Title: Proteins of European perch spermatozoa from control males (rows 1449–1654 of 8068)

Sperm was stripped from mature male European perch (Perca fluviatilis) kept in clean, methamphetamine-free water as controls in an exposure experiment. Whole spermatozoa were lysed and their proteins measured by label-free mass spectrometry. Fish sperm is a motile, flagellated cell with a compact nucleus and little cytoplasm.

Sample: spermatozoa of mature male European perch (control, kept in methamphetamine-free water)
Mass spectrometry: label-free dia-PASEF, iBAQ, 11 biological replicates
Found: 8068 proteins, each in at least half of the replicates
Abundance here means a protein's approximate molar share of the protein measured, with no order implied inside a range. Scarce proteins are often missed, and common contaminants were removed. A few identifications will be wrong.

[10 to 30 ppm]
Gene	Protein id	Protein
ATAT1	A0A6A5EQS9	Alpha-tubulin N-acetyltransferase 1
CIAPIN1	A0A6A5F7Y9	Anamorsin
EPR50_G00004580	A0A484DNM0	RNA helicase
EPR50_G00004890	A0A484DPY2	Protein kinase domain-containing protein
EPR50_G00005680	A0A484DQ47	RNA helicase
EPR50_G00012070	A0A484DJM8	Uncharacterized protein
EPR50_G00014880	A0A484DL93	Structural maintenance of chromosomes protein 3
EPR50_G00016150	A0A484DKR6	Transcription factor SOX-10
EPR50_G00019990	A0A484DLY9	Uncharacterized protein
EPR50_G00027030	A0A484DHQ4	Mitochondrial fission factor
EPR50_G00029860	A0A484DIQ2	Optic atrophy 3 protein
EPR50_G00040470	A0A484DGB2	Neuromedin-K
EPR50_G00046770	A0A484DAK6	HAP1 N-terminal domain-containing protein
EPR50_G00051030	A0A484DC21	Arginine/serine-rich coiled-coil protein 2
EPR50_G00052520	A0A484DEE3	Fumarylacetoacetase-like C-terminal domain-containing protein
EPR50_G00059870	A0A484D7D4	MYND-type domain-containing protein
EPR50_G00062790	A0A484D832	Ubiquitin carboxyl-terminal hydrolase
EPR50_G00063890	A0A484D894	Large ribosomal subunit protein uL15/eL18 domain-containing protein
EPR50_G00071200	A0A484D3W5	Pancreatic progenitor cell differentiation and proliferation factor b
EPR50_G00073590	A0A484D4N2	Fork-head domain-containing protein
EPR50_G00073650	A0A484D6J0	cGMP-dependent protein kinase interacting domain-containing protein
EPR50_G00076900	A0A484D5W1	Isocitrate dehydrogenase
EPR50_G00077570	A0A484D5S6	TRAF3-interacting JNK-activating modulator-like
EPR50_G00082260	A0A484D749	Ubiquitin carboxyl-terminal hydrolase
EPR50_G00083170	A0A484D1H7	Craniofacial development protein 1
EPR50_G00085050	A0A484D246	NACHT domain-containing protein
EPR50_G00089320	A0A484D330	IF rod domain-containing protein
EPR50_G00095860	A0A484D0E3	N-acetylated alpha-linked acidic dipeptidase like 2
EPR50_G00099520	A0A484D195	Uncharacterized protein
EPR50_G00101410	A0A484D202	proline--tRNA ligase
EPR50_G00106780	A0A484CXJ7	ADP/ATP translocase
EPR50_G00107990	A0A484CXD7	HECT domain-containing protein
EPR50_G00110180	A0A484CXX4	Peptidase metallopeptidase domain-containing protein
EPR50_G00123910	A0A484CTF7	Uncharacterized protein
EPR50_G00130080	A0A484CRK0	SAP domain-containing protein
EPR50_G00130450	A0A484CQV7	Uncharacterized protein
EPR50_G00135410	A0A484CL23	G-protein coupled receptors family 1 profile domain-containing protein
EPR50_G00140060	A0A484CTS5	Keratinocyte-associated transmembrane protein 2
EPR50_G00140130	A0A484CMX0	Integrase catalytic domain-containing protein
EPR50_G00143880	A0A484CPG3	Methionine adenosyltransferase 2 subunit beta
EPR50_G00150480	A0A484CKZ1	AAA+ ATPase domain-containing protein
EPR50_G00156050	A0A484CL69	GTPase KRas
EPR50_G00162330	A0A484CQB6	CWF21 domain-containing protein
EPR50_G00162960	A0A484CIJ8	PB1 domain-containing protein
EPR50_G00165100	A0A484CQW0	PCI domain-containing protein
EPR50_G00166160	A0A484CIH5	Outer dense fiber protein 2
EPR50_G00171340	A0A484CJU3	Complement component C9
EPR50_G00173180	A0A484CF37	Importin N-terminal domain-containing protein
EPR50_G00183900	A0A484C8E8	SAP domain-containing protein
EPR50_G00187260	A0A484C9F6	ATP-dependent RNA helicase
EPR50_G00190290	A0A484CA07	Uncharacterized protein
EPR50_G00196200	A0A484C7U1	Protein inturned
EPR50_G00198990	A0A484CDL7	Uncharacterized protein
EPR50_G00201190	A0A484CBR6	PHD-type domain-containing protein
EPR50_G00201280	A0A484CBS6	Protein kinase domain-containing protein
EPR50_G00208000	A0A484CBL0	Alpha-actinin-1
EPR50_G00209930	A0A484C1E1	Fibrinogen C-terminal domain-containing protein
EPR50_G00210000	A0A484C9H6	Bardet-Biedl syndrome 1 N-terminal domain-containing protein
EPR50_G00212100	A0A484C814	Sidoreflexin
EPR50_G00217380	A0A484C327	COP9 signalosome complex subunit 3
EPR50_G00217510	A0A484C417	Urotensin-2 receptor
EPR50_G00224350	A0A484C1C2	C1q domain-containing protein
EPR50_G00234380	A0A484BZT3	10-formyltetrahydrofolate dehydrogenase
EPR50_G00244560	A0A484BYB1	Uncharacterized protein
GMPR	A0A6A5EQM6	GMP reductase
PFLUV_G00000660	A0A6A5FRD6	AD domain-containing protein
PFLUV_G00002710	A0A6A5EXJ2	ATP-binding cassette, sub-family C (CFTR/MRP), member 10
PFLUV_G00005390	A0A6A5FLY8	Pyrroline-5-carboxylate reductase
PFLUV_G00005660	A0A6A5FQH7	Importin N-terminal domain-containing protein
PFLUV_G00006160	A0A6A5FQW6	J domain-containing protein
PFLUV_G00008310	A0A6A5FHI6	AB hydrolase-1 domain-containing protein
PFLUV_G00010320	A0A6A5FRN8	inorganic diphosphatase
PFLUV_G00010910	A0A6A5FRZ3	AAA+ ATPase domain-containing protein
PFLUV_G00015480	A0A6A5FDM9	Uncharacterized protein
PFLUV_G00017320	A0A6A5EWE5	creatine kinase
PFLUV_G00017850	A0A6A5FR50	Helicase ATP-binding domain-containing protein
PFLUV_G00019180	A0A6A5FR63	serine--tRNA ligase
PFLUV_G00021970	A0A6A5EXU7	Phosphoserine phosphatase
PFLUV_G00022780	A0A6A5FMC6	Large ribosomal subunit protein bL28m
PFLUV_G00023040	A0A6A5FPP5	EMI domain-containing protein
PFLUV_G00028330	A0A6A5ESM4	PDZ domain-containing protein
PFLUV_G00028830	A0A6A5ESQ8	Fibroblast growth factor
PFLUV_G00032540	A0A6A5EU61	SAFB-like transcription modulator
PFLUV_G00036310	A0A6A5FNP1	Transducer of regulated CREB activity N-terminal domain-containing protein
PFLUV_G00041940	A0A6A5EQA1	RNA helicase
PFLUV_G00042770	A0A6A5FHK7	Guanine nucleotide exchange factor MSS4
PFLUV_G00045870	A0A6A5FM52	TAR DNA-binding protein 43
PFLUV_G00048690	A0A6A5FIR2	PDZ domain-containing protein
PFLUV_G00051540	A0A6A5ES82	Mesencephalic astrocyte-derived neurotrophic factor
PFLUV_G00053840	A0A6A5EL56	Prefoldin subunit 4
PFLUV_G00055510	A0A6A5FEI3	dihydrofolate reductase
PFLUV_G00062440	A0A6A5END0	IF rod domain-containing protein
PFLUV_G00070440	A0A6A5EIK5	Tectonic domain-containing protein
PFLUV_G00073710	A0A6A5F456	NAD(P)-binding domain-containing protein
PFLUV_G00073890	A0A6A5FHD1	Uncharacterized protein
PFLUV_G00074030	A0A6A5EJK3	DUF4590 domain-containing protein
PFLUV_G00074060	A0A6A5F7I3	Peptidyl-prolyl cis-trans isomerase
PFLUV_G00074220	A0A6A5F489	RING-type domain-containing protein
PFLUV_G00074680	A0A6A5EJR9	Cathepsin L
PFLUV_G00081720	A0A6A5F6T6	Adenosine 5-monophosphoramidase HINT3
PFLUV_G00082760	A0A6A5EEI0	TFIIS-type domain-containing protein
PFLUV_G00083200	A0A6A5F3C4	Ig-like domain-containing protein
PFLUV_G00085370	A0A6A5FE12	40S ribosomal protein S27
PFLUV_G00086720	A0A6A5F9U8	Myeloid leukemia factor 2
PFLUV_G00087050	A0A6A5FHU2	Sodium/potassium-transporting ATPase subunit alpha
PFLUV_G00090390	A0A6A5FCF7	PTHB1 C-terminal domain-containing protein
PFLUV_G00091210	A0A6A5FAS6	VWFA domain-containing protein
PFLUV_G00091530	A0A6A5FAU5	Ig-like domain-containing protein
PFLUV_G00091610	A0A6A5FCN0	Nucleoside diphosphate-linked moiety X motif 17
PFLUV_G00096960	A0A6A5F4S7	Metabotropic glutamate receptor 3
PFLUV_G00098470	A0A6A5FBD9	Chitinase domain-containing protein 1
PFLUV_G00099580	A0A6A5FBP3	Endoplasmic reticulum transmembrane protein
PFLUV_G00101330	A0A6A5ECN8	Pleckstrin homology-like domain family A member 2
PFLUV_G00104580	A0A6A5EZ60	Transmembrane protein 231
PFLUV_G00106720	A0A6A5E8U6	Pyrroline-5-carboxylate reductase
PFLUV_G00106920	A0A6A5F396	Sushi domain-containing protein
PFLUV_G00107210	A0A6A5ETN9	Syntaxin-binding protein 3
PFLUV_G00107460	A0A6A5F3D4	Tetratricopeptide SHNi-TPR domain-containing protein
PFLUV_G00110620	A0A6A5EY43	Oxysterol-binding protein
PFLUV_G00114690	A0A6A5F6V0	non-specific serine/threonine protein kinase
PFLUV_G00115620	A0A6A5FA97	omega-amidase
PFLUV_G00117590	A0A6A5EQM4	PX domain-containing protein
PFLUV_G00125370	A0A6A5ES66	Lysosomal-associated membrane protein 2
PFLUV_G00128920	A0A6A5ELT4	Brain acid soluble protein 1
PFLUV_G00129730	A0A6A5EYD2	protein-tyrosine-phosphatase
PFLUV_G00130820	A0A6A5E479	THAP domain-containing protein 1
PFLUV_G00132440	A0A6A5E4I4	Uncharacterized protein
PFLUV_G00133910	A0A6A5EZW5	Calreticulin
PFLUV_G00134140	A0A6A5EX82	Actinodin2
PFLUV_G00134800	A0A6A5F465	Phosphotriesterase-related protein
PFLUV_G00137370	A0A6A5E5I1	Transcription factor E2-alpha
PFLUV_G00137690	A0A6A5ESP1	Chemokine interleukin-8-like domain-containing protein
PFLUV_G00138700	A0A6A5F4Z6	Nicastrin
PFLUV_G00140490	A0A6A5F680	Presequence protease, mitochondrial
PFLUV_G00141650	A0A6A5EMP9	Tim44-like domain-containing protein
PFLUV_G00143740	A0A6A5F1H7	Tubulin alpha chain
PFLUV_G00146240	A0A6A5EK70	ATP-dependent (S)-NAD(P)H-hydrate dehydratase
PFLUV_G00146510	A0A6A5F217	Ig-like domain-containing protein
PFLUV_G00147740	A0A6A5EUA0	DAGKc domain-containing protein
PFLUV_G00149410	A0A6A5EXG3	1-phosphatidylinositol-3-phosphate 5-kinase
PFLUV_G00150560	A0A6A5ELF1	Kinesin motor domain-containing protein
PFLUV_G00152100	A0A6A5E050	E3 ubiquitin-protein ligase PPP1R11
PFLUV_G00152460	A0A6A5F2E5	polynucleotide adenylyltransferase
PFLUV_G00154050	A0A6A5ERP9	3-hydroxyisobutyrate dehydrogenase
PFLUV_G00155910	A0A6A5EGR1	RanBP2-type domain-containing protein
PFLUV_G00157870	A0A6A5E165	Protein FAM167A
PFLUV_G00160840	A0A6A5E1S3	C2H2-type domain-containing protein
PFLUV_G00160950	A0A6A5E1S9	Uncharacterized protein
PFLUV_G00161200	A0A6A5ETZ9	Ubiquitin carboxyl-terminal hydrolase
PFLUV_G00162090	A0A6A5DYL5	GrpE protein homolog
PFLUV_G00165050	A0A6A5EWU0	Peroxisome proliferator-activated receptor gamma coactivator 1-alpha
PFLUV_G00165760	A0A6A5ENK5	Sex hormone-binding globulin
PFLUV_G00169430	A0A6A5EQ32	Anaphase-promoting complex subunit 10
PFLUV_G00170100	A0A6A5DZQ8	PX domain-containing protein
PFLUV_G00170980	A0A6A5EPT9	Inositol-1-monophosphatase
PFLUV_G00172210	A0A6A5EL33	Heat shock protein 70
PFLUV_G00175270	A0A6A5DX49	Ig-like domain-containing protein
PFLUV_G00178480	A0A6A5EL78	MRH domain-containing protein
PFLUV_G00179070	A0A6A5EMW5	Small ribosomal subunit protein uS17
PFLUV_G00179480	A0A6A5EG13	NF-kappa-B inhibitor-interacting Ras-like protein 2
PFLUV_G00181210	A0A6A5EZG5	Noggin
PFLUV_G00181860	A0A6A5EM72	Phosphoribosyl pyrophosphate synthase-associated protein 2
PFLUV_G00182090	A0A6A5DX35	Cyclin-dependent kinase 5 activator
PFLUV_G00182850	A0A6A5EM53	Transmembrane ascorbate-dependent reductase CYB561
PFLUV_G00188260	A0A6A5EIS9	Ion channel TACAN
PFLUV_G00192100	A0A6A5EI57	Complement factor B
PFLUV_G00192760	A0A6A5EWD3	RNA methyltransferase
PFLUV_G00192870	A0A6A5EWE1	C2H2-type domain-containing protein
PFLUV_G00193080	A0A6A5ERQ5	Carotenoid-cleaving dioxygenase, mitochondrial
PFLUV_G00197230	A0A6A5EE27	UDENN domain-containing protein
PFLUV_G00198610	A0A6A5EED7	Secreted phosphoprotein 1
PFLUV_G00199220	A0A6A5ET66	Glutamate receptor
PFLUV_G00203050	A0A6A5EH72	TGF-beta family profile domain-containing protein
PFLUV_G00209250	A0A6A5DSA1	Uncharacterized protein
PFLUV_G00209320	A0A6A5EJU7	Uncharacterized protein
PFLUV_G00215120	A0A6A5ERT2	arginine--tRNA ligase
PFLUV_G00218300	A0A6A5EDY8	creatine kinase
PFLUV_G00221420	A0A6A5DZH2	Adenylosuccinate synthetase
PFLUV_G00228290	A0A6A5EEH7	C2 domain-containing protein
PFLUV_G00229310	A0A6A5E706	ALMS motif domain-containing protein
PFLUV_G00231810	A0A6A5E8Q8	Autophagy-related protein 9
PFLUV_G00233620	A0A6A5DQQ6	BTB domain-containing protein
PFLUV_G00236290	A0A6A5DRA2	ADP-ribosylhydrolase ARH3
PFLUV_G00240010	A0A6A5EC14	Gamma-tubulin complex component
PFLUV_G00240100	A0A6A5EHZ6	NUDE domain-containing protein
PFLUV_G00240130	A0A6A5E3A7	t-SNARE coiled-coil homology domain-containing protein
PFLUV_G00241690	A0A6A5DPX3	Gamma-synuclein
PFLUV_G00244740	A0A6A5DQ67	Serine/threonine-protein kinase SBK1
PFLUV_G00246040	A0A6A5E675	Leucine carboxyl methyltransferase 1
PFLUV_G00246720	A0A6A5E4U6	C3H1-type domain-containing protein
PFLUV_G00248990	A0A6A5DQ42	Signal transducer and activator of transcription
PFLUV_G00253510	A0A6A5DV63	ATP-dependent 6-phosphofructokinase
PFLUV_G00254030	A0A6A5DV83	Endophilin-B1
PFLUV_G00256960	A0A6A5EAL2	AIG1-type G domain-containing protein
PFLUV_G00257510	A0A6A5E403	PDZ domain-containing protein
PFLUV_G00257630	A0A6A5DVN7	Leucine zipper transcription factor-like protein 1
PFLUV_G00257680	A0A6A5DPF1	protein disulfide-isomerase
PFLUV_G00258500	A0A6A5EH60	Bucky ball
PFLUV_G00265440	A0A6A5EEZ8	Dynamin-1-like protein
PFLUV_G00270710	A0A6A5DYR6	Uncharacterized protein
PFLUV_G00273460	A0A6A5EDE0	Ig-like domain-containing protein
PFLUV_G00274580	A0A6A5DN31	Centrosomal protein of 70 kDa
PFLUV_G00276550	A0A6A5DU27	Transmembrane protein 237B
PFLUV_G00277010	A0A6A5DMD2	SMP-30/Gluconolactonase/LRE-like region domain-containing protein
PRLR	A0A484CFG7	Prolactin receptor
SDHAF2	A0A6A5FI94	Succinate dehydrogenase assembly factor 2, mitochondrial